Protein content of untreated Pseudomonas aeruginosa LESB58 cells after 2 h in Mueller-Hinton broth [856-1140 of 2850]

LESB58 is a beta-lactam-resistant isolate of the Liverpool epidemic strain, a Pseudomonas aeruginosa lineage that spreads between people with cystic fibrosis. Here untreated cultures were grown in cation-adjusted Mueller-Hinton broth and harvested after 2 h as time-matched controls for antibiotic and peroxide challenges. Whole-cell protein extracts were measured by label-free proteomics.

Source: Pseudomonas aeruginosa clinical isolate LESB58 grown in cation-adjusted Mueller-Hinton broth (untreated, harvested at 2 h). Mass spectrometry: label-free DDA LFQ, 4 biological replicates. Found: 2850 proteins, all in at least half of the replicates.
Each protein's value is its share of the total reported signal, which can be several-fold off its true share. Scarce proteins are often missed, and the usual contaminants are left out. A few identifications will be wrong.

856. PA4290 (Probable chemotaxis transducer) [Q9HWB0] — 120 ppm
857. gltP (Probable proton/glutamate-aspartate symporter) [Q9HT91] — 120 ppm
858. murC (UDP-N-acetylmuramate--L-alanine ligase) [Q9HW02] — 120 ppm
859. mexH (Probable Resistance-Nodulation-Cell Division (RND) efflux membrane fusion protein) [Q9HWH5] — 120 ppm
860. spuB (Probable glutamine synthetase) [Q9I6J3] — 120 ppm
861. PA5130 (Rhodanese domain-containing protein) [Q9HU54] — 120 ppm
862. trpB (Tryptophan synthase beta chain) [P07345] — 120 ppm
863. PA0793 (2-methylaconitate cis-trans isomerase PrpF) [Q9I5E5] — 120 ppm
864. ung (Uracil-DNA glycosylase) [Q9I5H9] — 120 ppm
865. PA4015 (MaoC-like domain-containing protein) [Q9HX12] — 120 ppm
866. lepB (Signal peptidase I) [Q9I5G7] — 120 ppm
867. PA5209 (CYTH domain-containing protein) [Q9HTY1] — 120 ppm
868. kdsD (Arabinose 5-phosphate isomerase KdsD) [Q9HVW0] — 120 ppm
869. PA3613 (Xylulose 5-phosphate/Fructose 6-phosphate phosphoketolase N-terminal domain-containing protein) [Q9HY13] — 120 ppm
870. mucA (Sigma factor AlgU negative regulatory protein) [P38107] — 120 ppm
871. mfd (Transcription-repair-coupling factor) [Q9HZK3] — 120 ppm
872. speD (S-adenosylmethionine decarboxylase proenzyme) [Q9I5R7] — 120 ppm
873. metH (Methionine synthase) [Q9I2Q2] — 120 ppm
874. pilT (Type IV pilus retractation ATPase PilT) [P24559] — 120 ppm
875. PA4163 (Amidase domain-containing protein) [Q9HWL8] — 120 ppm
876. acsA2 (Acetyl-coenzyme A synthetase 2) [Q9HV66] — 120 ppm
877. aroQ1 (3-dehydroquinate dehydratase 1) [O30557] — 110 ppm
878. PA3356 (GS catalytic domain-containing protein) [Q9HYP0] — 110 ppm
879. ppx (Exopolyphosphatase) [Q9ZN70] — 110 ppm
880. PA4115 (Pyrimidine/purine nucleotide 5'-monophosphate nucleosidase) [Q9HWR5] — 110 ppm
881. aruG (Arginine N-succinyltransferase subunit beta) [P80358] — 110 ppm
882. gcvH2 (Glycine cleavage system H protein 2) [Q9HTX6] — 110 ppm
883. PA5481 (Uncharacterized protein PA5481) [Q9HT89] — 110 ppm
884. rbfA (Ribosome-binding factor A) [Q9HV56] — 110 ppm
885. oprH (PhoP/Q and low Mg2+ inducible outer membrane protein H1) [G3XD11] — 110 ppm
886. PA3332 (Uncharacterized PhzA/B-like protein PA3332) [Q9HYR3] — 110 ppm
887. PA4489 (Alpha-2-macroglobulin homolog) [Q9HVT2] — 110 ppm
888. PA1746 (Macro domain-containing protein) [Q9I2Z1] — 110 ppm
889. speC (ornithine decarboxylase) [Q9HVQ3] — 110 ppm
890. rlmD (23S rRNA (uracil(1939)-C(5))-methyltransferase RlmD) [Q9I525] — 110 ppm
891. fimX (FimX) [Q9HUK6] — 110 ppm
892. PA0335 (Histidinol-phosphatase) [Q9I6F6] — 110 ppm
893. upp (Uracil phosphoribosyltransferase) [Q9HVE6] — 110 ppm
894. UPI000188FF3D — 110 ppm
895. wbpM (Nucleotide sugar epimerase/dehydratase WbpM) [Q9HZ86] — 110 ppm
896. miaB (tRNA-2-methylthio-N(6)-dimethylallyladenosine synthase) [Q51470] — 110 ppm
897. PA3849 (Nucleoid-associated protein PA3849) [Q9HXF7] — 110 ppm
898. PA4717 (Neutral zinc metallopeptidase) [Q9HV81] — 110 ppm
899. PA4778 (Uncharacterized HTH-type transcriptional regulator PA4778) [Q9HV30] — 110 ppm
900. cysG (Siroheme synthase) [Q9I0M7] — 110 ppm
901. pscB (Type III export apparatus protein) [Q9I320] — 110 ppm
902. PA4606 (CstA N-terminal domain-containing protein) [Q9HVI3] — 110 ppm
903. PA3256 (Probable oxidoreductase) [Q9HYY4] — 110 ppm
904. PA3998 (UPF0250 protein PA3998) [Q9X6V8] — 110 ppm
905. xseB (Exodeoxyribonuclease 7 small subunit) [Q9HWY5] — 110 ppm
906. UPI000188FFEF — 110 ppm
907. algQ (Transcriptional regulatory protein AlgQ) [P15275] — 110 ppm
908. cheR1 (Chemotaxis protein methyltransferase 1) [O87131] — 110 ppm
909. PA3535 (Probable serine protease) [Q9HY75] — 110 ppm
910. PA1005 (Putative beta-barrel assembly-enhancing protease) [Q9I4W8] — 110 ppm
911. murF (UDP-N-acetylmuramoyl-tripeptide--D-alanyl-D-alanine ligase) [Q9HVZ7] — 110 ppm
912. fabF2 (3-oxoacyl-[acyl-carrier-protein] synthase 2) [Q9I3X1] — 110 ppm
913. PA5438 (Probable transcriptional regulator) [Q9HTC8] — 110 ppm
914. PA1344 (Probable short-chain dehydrogenase) [Q9I400] — 110 ppm
915. PA3238 (Uncharacterized protein) [Q9HZ02] — 110 ppm
916. PA0759 (Folate-binding protein) [Q9I5H0] — 110 ppm
917. UPI000188FCAE — 110 ppm
918. PA3173 (Probable short-chain dehydrogenase) [Q9HZ61] — 110 ppm
919. fleN (Antiactivator FleN) [G3XD64] — 110 ppm
920. trxB2 (Thioredoxin reductase) [Q9I592] — 110 ppm
921. uvrB (UvrABC system protein B) [P72174] — 110 ppm
922. PA1766 (ATP-grasp domain-containing protein) [Q9I2X3] — 110 ppm
923. anr (Transcriptional activator protein anr) [P23926] — 110 ppm
924. PA3981 (PhoH-like protein) [Q9HX38] — 110 ppm
925. lolD (Lipoprotein-releasing system ATP-binding protein LolD) [Q9HZL7] — 110 ppm
926. PA5232 (Multidrug resistance protein MdtA-like alpha-helical hairpin domain-containing protein) [Q9HTV8] — 110 ppm
927. rsmI (Ribosomal RNA small subunit methyltransferase I) [Q9HVZ3] — 110 ppm
928. PA5001 (Spore protein YkvP/CgeB glycosyl transferase-like domain-containing protein) [Q9HUG4] — 110 ppm
929. kdpC (Potassium-transporting ATPase KdpC subunit) [P57686] — 110 ppm
930. darP (Dual-action ribosomal maturation protein DarP) [Q9HVU8] — 110 ppm
931. PA5279 (DUF484 family protein) [G3XD70] — 100 ppm
932. PA1064 (Lipoprotein) [Q9I4R0] — 100 ppm
933. PA3836 (ABC transporter substrate-binding protein) [Q9HXG8] — 100 ppm
934. oprC (Copper transport outer membrane porin OprC) [G3XD89] — 100 ppm
935. pilF (Type IV pilus assembly protein PilF) [Q9HXJ2] — 100 ppm
936. lpxB (Lipid-A-disaccharide synthase) [Q9HXY8] — 100 ppm
937. opgH (Glucans biosynthesis glucosyltransferase H) [Q9HUA6] — 100 ppm
938. PA3302 (MaoC-like domain-containing protein) [G3XD52] — 100 ppm
939. nuoE (NADH-quinone oxidoreductase subunit E) [Q9I0J8] — 100 ppm
940. PA3330 (Probable short chain dehydrogenase) [Q9HYR5] — 100 ppm
941. PA4520 (Probable chemotaxis transducer) [Q9HVQ2] — 100 ppm
942. PA5303 (RidA family protein) [Q9HTQ1] — 100 ppm
943. PA3992 (Lytic murein transglycosylase) [Q9HX28] — 100 ppm
944. aotP (Arginine/ornithine transport ATP-binding protein AotP) [O30506] — 100 ppm
945. PA1331 (CBS domain-containing protein) [Q9I413] — 100 ppm
946. pilM (Type IV pilus inner membrane component PilM) [G3XD28] — 100 ppm
947. PA0586 (SpoVR family protein) [Q9I5V1] — 100 ppm
948. PA3925 (Probable acyl-CoA thiolase) [G3XD40] — 100 ppm
949. mucB (Sigma factor AlgU regulatory protein MucB) [P38108] — 100 ppm
950. PA1837 (DUF934 domain-containing protein) [Q9I2Q8] — 100 ppm
951. rluB (Ribosomal large subunit pseudouridine synthase B) [Q9HZ55] — 100 ppm
952. PA2980 (UPF0434 protein PA2980) [Q9HZM4] — 100 ppm
953. spuF (Spermidine/putrescine import ATP-binding protein PotA) [Q9I6I9] — 100 ppm
954. PA3672 (Probable ATP-binding component of ABC transporter) [Q9HXW8] — 100 ppm
955. fecA (Fe(III) dicitrate transport protein FecA) [Q9HXB2] — 100 ppm
956. PA3732 (DUF2170 family protein) [Q9HXR0] — 100 ppm
957. trpE (Anthranilate synthase component 1) [P20580] — 100 ppm
958. PA4689 (Mce/MlaD domain-containing protein) [Q9HVA6] — 100 ppm
959. PA2197 (Enoyl reductase (ER) domain-containing protein) [Q9I1S0] — 100 ppm
960. nmoR (HTH-type transcriptional regulator NmoR) [Q9HWH8] — 100 ppm
961. PA4699 (Uncharacterized protein) [Q9HV97] — 100 ppm
962. ilvH (Acetolactate synthase small subunit) [Q9HVA1] — 99 ppm
963. PA4500 (Dipeptide-binding protein) [Q9HVS1] — 99 ppm
964. PA4685 (Chromosome partitioning protein) [Q9HVB0] — 99 ppm
965. hisC1 (Histidinol-phosphate aminotransferase 1) [Q9HVX0] — 99 ppm
966. PA1821 (Probable enoyl-CoA hydratase/isomerase) [Q9I2S4] — 99 ppm
967. PA4180 (Probable acetolactate synthase large subunit) [Q9HWK1] — 99 ppm
968. proB (Glutamate 5-kinase) [Q9HVL9] — 99 ppm
969. PA2529 (TldD/PmbA family protein) [Q9I0V4] — 99 ppm
970. PA3539 (UPF0246 protein PA3539) [Q9HY72] — 99 ppm
971. PA3110 (SPOR domain-containing protein) [Q9HZA9] — 99 ppm
972. mutL (DNA mismatch repair protein MutL) [Q9HUL8] — 99 ppm
973. pslB (Alginate biosynthesis protein AlgA) [Q9I1N7] — 98 ppm
974. PA0388 (DUF4426 domain-containing protein) [Q9I6A7] — 98 ppm
975. PA0660 (Uncharacterized protein) [Q9I5R1] — 98 ppm
976. PA2323 (Probable glyceraldehyde-3-phosphate dehydrogenase) [Q9I1F5] — 98 ppm
977. PA2163 (4-alpha-glucanotransferase) [Q9I1V2] — 98 ppm
978. popN (Type III secretion outer membrane protein PopN) [G3XCX6] — 98 ppm
979. rpoN (RNA polymerase sigma-54 factor) [P49988] — 98 ppm
980. PA3017 (Universal stress protein) [Q9HZI9] — 97 ppm
981. PA2554 (Probable short-chain dehydrogenase) [Q9I0T0] — 97 ppm
982. wspA (Probable chemotaxis transducer) [Q9HXT3] — 97 ppm
983. dhcA (3-oxoadipate CoA-transferase) [Q9I2B0] — 97 ppm
984. PA4923 (Cytokinin riboside 5'-monophosphate phosphoribohydrolase) [P48636] — 97 ppm
985. PA4620 (2Fe-2S ferredoxin-type domain-containing protein) [Q9HVH1] — 96 ppm
986. prtR (HTH-type transcriptional regulator PrtR) [Q06553] — 96 ppm
987. PA2330 (Acyl-CoA dehydrogenase/oxidase N-terminal domain-containing protein) [Q9I1E8] — 96 ppm
988. apeB (Probable M18 family aminopeptidase 2) [Q9HYZ3] — 96 ppm
989. mrcA (Penicillin-binding protein 1A) [Q07806] — 96 ppm
990. rlmB (23S rRNA (guanosine-2'-O-)-methyltransferase RlmB) [Q9HUM8] — 96 ppm
991. folP (Dihydropteroate synthase) [Q9HV49] — 96 ppm
992. PA4322 (AAA+ ATPase domain-containing protein) [Q9HW79] — 96 ppm
993. PA4445 (GTP cyclohydrolase 1 type 2 homolog) [Q9HVX2] — 95 ppm
994. PA4715 (Probable aminotransferase) [Q9HV83] — 95 ppm
995. nuoI (NADH-quinone oxidoreductase subunit I) [Q9I0J4] — 95 ppm
996. PA3611 (Secreted protein) [Q9HY15] — 95 ppm
997. surE (5'-nucleotidase SurE) [Q9HY05] — 95 ppm
998. lpxO1 (Lipopolysaccharide biosynthetic protein LpxO1) [Q9HVQ9] — 94 ppm
999. PA1048 (Probable outer membrane protein) [Q9I4S6] — 94 ppm
1000. mscL (Large-conductance mechanosensitive channel) [Q9HVH7] — 94 ppm
1001. PA4734 (ER-bound oxygenase mpaB/mpaB'/Rubber oxygenase catalytic domain-containing protein) [Q9HV65] — 94 ppm
1002. UPI00000BF31E — 94 ppm
1003. PA1520 (Probable transcriptional regulator) [Q9I3J3] — 94 ppm
1004. rhdA (Thiosulfate sulfurtransferase) [Q9HUK9] — 93 ppm
1005. PA4615 (ferredoxin--NADP(+) reductase) [Q9HVH6] — 93 ppm
1006. ubiG (Ubiquinone biosynthesis O-methyltransferase) [Q9HZ63] — 92 ppm
1007. PA3972 (Probable acyl-CoA dehydrogenase) [Q9HX44] — 92 ppm
1008. rimO (Ribosomal protein uS12 methylthiotransferase RimO) [Q9I541] — 92 ppm
1009. glpR (Glycerol-3-phosphate regulon repressor) [Q51391] — 92 ppm
1010. mtnD (Acireductone dioxygenase) [Q9I341] — 92 ppm
1011. dctA2 (C4-dicarboxylate transport protein 2) [Q9I4F5] — 91 ppm
1012. fdx (2Fe-2S ferredoxin) [Q51383] — 91 ppm
1013. PA1009 (Glycine cleavage system transcriptional repressor) [Q9I4W4] — 91 ppm
1014. mcpN (Methyl-accepting chemotaxis protein McpN) [Q9I055] — 90 ppm
1015. rmlD (dTDP-4-dehydrorhamnose reductase) [Q9HU23] — 90 ppm
1016. ggt (Glutathione hydrolase proenzyme) [Q9I406] — 90 ppm
1017. trpG (Anthranilate synthase component 2) [P20576] — 90 ppm
1018. pigA (Heme oxygenase PigA) [G3XCZ8] — 89 ppm
1019. PA2875 (AAA family ATPase) [Q9HZX1] — 89 ppm
1020. PA1341 (Amino acid ABC transporter membrane protein) [Q9I403] — 89 ppm
1021. PA0758 (HDOD domain-containing protein) [Q9I5H1] — 88 ppm
1022. PA0354 (Uncharacterized protein) [Q9I6D9] — 88 ppm
1023. glnE (Bifunctional glutamine synthetase adenylyltransferase/adenylyl-removing enzyme) [Q9HUF4] — 88 ppm
1024. PA4636 (Phospholipid/glycerol acyltransferase domain-containing protein) [Q9HVF5] — 87 ppm
1025. pmpR (Transcriptional regulatory protein PmpR) [Q51423] — 87 ppm
1026. PA4394 (Small-conductance mechanosensitive channel) [Q9HW12] — 87 ppm
1027. ispH (4-hydroxy-3-methylbut-2-enyl diphosphate reductase) [Q9HVM7] — 87 ppm
1028. kynB (Kynurenine formamidase) [Q9I234] — 87 ppm
1029. gshA (Glutamate--cysteine ligase) [Q9HTY6] — 87 ppm
1030. PA1521 (Guanine deaminase) [Q9I3J2] — 87 ppm
1031. PA2581 (Lipoprotein) [Q9I0Q5] — 87 ppm
1032. ackA (Acetate kinase) [Q9I5A4] — 87 ppm
1033. PA5343 (NAD-dependent epimerase/dehydratase domain-containing protein) [Q9HTL5] — 87 ppm
1034. PA3798 (Probable aminotransferase) [Q9HXJ9] — 87 ppm
1035. PA5121 (Mechanosensitive ion channel family protein) [Q9HU63] — 87 ppm
1036. PA0329 (UPF0339 protein PA0329) [Q9I6G2] — 87 ppm
1037. PA4676 (Carbonic anhydrase) [Q9HVB9] — 86 ppm
1038. pchG (Pyochelin biosynthetic protein PchG) [Q9HWG5] — 86 ppm
1039. PA1597 (Dienelactone hydrolase domain-containing protein) [Q9I3C4] — 86 ppm
1040. mpl (UDP-N-acetylmuramate--L-alanyl-gamma-D-glutamyl-meso-2,6-diaminoheptandioate ligase) [Q9HX07] — 86 ppm
1041. PA5371 (HotDog ACOT-type domain-containing protein) [Q9HTJ3] — 86 ppm
1042. dsbA (Thiol:disulfide interchange protein DsbA) [P0C2B2] — 86 ppm
1043. pscQ (Translocation protein in type III secretion) [Q9I333] — 86 ppm
1044. pdxJ (Pyridoxine 5'-phosphate synthase) [Q9I5G5] — 86 ppm
1045. PA3208 (Putative NAD(P)H nitroreductase) [Q9HZ32] — 85 ppm
1046. PA5441 (Outer membrane assembly lipoprotein YfiO) [Q9HTC5] — 85 ppm
1047. PA0891 (Succinylglutamate desuccinylase/Aspartoacylase catalytic domain-containing protein) [G3XCZ4] — 85 ppm
1048. dbpA (RNA helicase DbpA) [Q9I663] — 84 ppm
1049. gmk (Guanylate kinase) [Q9HTM2] — 84 ppm
1050. PA3921 (Probable transcriptional regulator) [Q9HX92] — 84 ppm
1051. hemE (Uroporphyrinogen decarboxylase) [P95458] — 84 ppm
1052. alkT (Rubredoxin-NAD(+) reductase) [Q9HTK9] — 84 ppm
1053. engB (Probable GTP-binding protein EngB) [Q9HT81] — 84 ppm
1054. queA (S-adenosylmethionine:tRNA ribosyltransferase-isomerase) [Q9HXH8] — 83 ppm
1055. thiC (Phosphomethylpyrimidine synthase) [Q9HUJ2] — 83 ppm
1056. PA4642 (Aminopeptidase) [Q9HVF0] — 83 ppm
1057. wbpG (LPS biosynthesis protein WbpG) [Q9HZ78] — 83 ppm
1058. sbcB (Exodeoxyribonuclease I) [Q9HW85] — 83 ppm
1059. PA0959 (HIT domain-containing protein) [Q9I500] — 83 ppm
1060. PA4133 (cytochrome-c oxidase) [Q9HWP8] — 82 ppm
1061. PA3891 (Quaternary amine transport ATP-binding protein) [Q9HXC2] — 82 ppm
1062. coq7 (3-demethoxyubiquinol 3-hydroxylase) [Q9I5R6] — 82 ppm
1063. PA4387 (Membrane protein FxsA) [Q9HW17] — 82 ppm
1064. PA1608 (Probable chemotaxis transducer) [Q9I3B3] — 82 ppm
1065. mrcB (Penicillin-binding protein 1B) [G3XD31] — 82 ppm
1066. PA4684 (Uncharacterized protein) [Q9HVB1] — 81 ppm
1067. cheY (Chemotaxis protein CheY) [Q51455] — 81 ppm
1068. PA3341 (Probable transcriptional regulator) [Q9HYQ4] — 81 ppm
1069. thiI (tRNA sulfurtransferase) [Q9HU66] — 81 ppm
1070. PA3795 (Probable oxidoreductase) [Q9HXK2] — 81 ppm
1071. PA3297 (RNA helicase) [Q9HYU6] — 81 ppm
1072. ribD (Riboflavin biosynthesis protein RibD) [Q9HWX2] — 81 ppm
1073. csrA (Translational regulator CsrA) [O69078] — 81 ppm
1074. PA0840 (Probable oxidoreductase) [Q9I5A0] — 80 ppm
1075. cysE (serine O-acetyltransferase) [Q9HXI6] — 80 ppm
1076. PA5022 (Mechanosensitive channel MscK) [Q9HUE7] — 80 ppm
1077. PA0469 (PPM-type phosphatase domain-containing protein) [Q9I649] — 80 ppm
1078. PA4675 (Ferric aerobactin receptor) [Q9HVC0] — 80 ppm
1079. PA4991 (Probable FAD-dependent oxidoreductase PA4991) [Q9HUH4] — 80 ppm
1080. pyrF (Orotidine 5'-phosphate decarboxylase) [Q59654] — 80 ppm
1081. trpA (Tryptophan synthase alpha chain) [P07344] — 80 ppm
1082. PA3659 (Probable aminotransferase) [Q9HXY0] — 80 ppm
1083. PA4972 (DUF3298 domain-containing protein) [Q9HUJ3] — 80 ppm
1084. PA2812 (Probable ATP-binding component of ABC transporter) [Q9I031] — 80 ppm
1085. PA3047 (Probable D-alanyl-D-alanine carboxypeptidase) [Q9HZG1] — 79 ppm
1086. PA4785 (Probable acyl-CoA thiolase) [Q9HV23] — 79 ppm
1087. PA4722 (Aminotransferase) [Q9HV76] — 79 ppm
1088. cobO (Corrinoid adenosyltransferase) [Q9I472] — 79 ppm
1089. dapE (Succinyl-diaminopimelate desuccinylase) [Q9I4H5] — 79 ppm
1090. PA0547 (Probable transcriptional regulator) [Q9I5Y9] — 78 ppm
1091. PA4872 (Oxaloacetate decarboxylase) [Q9HUU1] — 78 ppm
1092. pta (Phosphate acetyltransferase) [Q9I5A5] — 78 ppm
1093. PA2957 (Probable transcriptional regulator) [Q9HZP1] — 78 ppm
1094. PA3649 (Putative zinc metalloprotease PA3649) [Q9HXY3] — 78 ppm
1095. fdxA (Ferredoxin 1) [Q9HY07] — 77 ppm
1096. PA0370 (Ribosomal RNA small subunit methyltransferase D) [Q9I6C4] — 77 ppm
1097. PA0269 (Carboxymuconolactone decarboxylase-like domain-containing protein) [Q9I6M1] — 77 ppm
1098. PA1052 (Glycerate kinase) [Q9I4S2] — 76 ppm
1099. PA0961 (Probable cold-shock protein) [Q9I4Z8] — 76 ppm
1100. phzH (asparagine synthase (glutamine-hydrolyzing)) [Q9I781] — 76 ppm
1101. erdR (Response regulator ErdR) [Q9HY22] — 76 ppm
1102. morB (Morphinone reductase) [Q9HZR5] — 76 ppm
1103. PA2776 (FAD dependent oxidoreductase domain-containing protein) [Q9I067] — 76 ppm
1104. PA4456 (Intermembrane phospholipid transport system ATP-binding protein MlaF) [Q9HVW1] — 76 ppm
1105. pslD (PslD) [Q9I1N5] — 76 ppm
1106. gcvT2 (aminomethyltransferase) [Q9I140] — 76 ppm
1107. PA5004 (Probable glycosyl transferase) [Q9HUG1] — 76 ppm
1108. lolA (Outer-membrane lipoprotein carrier protein) [Q9I0M4] — 75 ppm
1109. PA4798 (UPF0157 protein PA4798) [Q9HV11] — 75 ppm
1110. PA2990 (Probable phosphodiesterase) [Q9HZL4] — 75 ppm
1111. PA3819 (Glycine zipper 2TM domain-containing protein) [Q9HXI3] — 75 ppm
1112. UPI000188FBF0 — 75 ppm
1113. spoT (guanosine-3',5'-bis(diphosphate) 3'-diphosphatase) [Q9HTM0] — 75 ppm
1114. PA2040 (Probable glutamine synthetase) [Q9I275] — 75 ppm
1115. algW (AlgW protein) [Q9HVX1] — 75 ppm
1116. mtnC (Enolase-phosphatase E1) [Q9I340] — 75 ppm
1117. nadC (Nicotinate-nucleotide pyrophosphorylase [carboxylating]) [P30819] — 75 ppm
1118. PA2821 (Probable glutathione S-transferase) [Q9I022] — 75 ppm
1119. PA0902 (Low specificity L-threonine aldolase) [G3XD13] — 75 ppm
1120. pqsA (Anthranilate--CoA ligase) [Q9I4X3] — 74 ppm
1121. PA4657 (Renalase) [Q9HVD5] — 74 ppm
1122. PA4491 (DUF2138 domain-containing protein) [Q9HVT0] — 74 ppm
1123. PA3131 (2-dehydro-3-deoxy-phosphogluconate aldolase) [Q9HZ93] — 74 ppm
1124. dctP (C4-dicarboxylate-binding periplasmic protein DctP) [Q9HU18] — 74 ppm
1125. lptC (Lipopolysaccharide export system protein LptC) [Q9HVV8] — 74 ppm
1126. PA3965 (Probable transcriptional regulator) [Q9HX51] — 73 ppm
1127. radA (DNA repair protein RadA) [P96963] — 73 ppm
1128. PA4880 (ferroxidase) [Q9HUT3] — 73 ppm
1129. arnA (Bifunctional polymyxin resistance protein ArnA) [Q9HY63] — 73 ppm
1130. PA4292 (Phosphate transporter) [Q9HWA8] — 73 ppm
1131. PA0020 (LysM domain-containing protein) [Q9I7A7] — 73 ppm
1132. PA1579 (Uncharacterized protein PA1579) [Q9I3D8] — 73 ppm
1133. hemF (Oxygen-dependent coproporphyrinogen-III oxidase) [P43898] — 72 ppm
1134. metY (Homocysteine synthase) [Q9HUE4] — 72 ppm
1135. mnmC (tRNA 5-methylaminomethyl-2-thiouridine biosynthesis bifunctional protein MnmC) [Q9HYF0] — 72 ppm
1136. dapF (Diaminopimelate epimerase) [Q51564] — 72 ppm
1137. PA3271 (histidine kinase) [Q9HYX0] — 72 ppm
1138. PA4198 (Probable AMP-binding enzyme) [Q9HWI3] — 72 ppm
1139. PA1494 (Mucoidy inhibitor MuiA) [Q9I3L8] — 72 ppm
1140. rsmA (Ribosomal RNA small subunit methyltransferase A) [Q9I5U5] — 72 ppm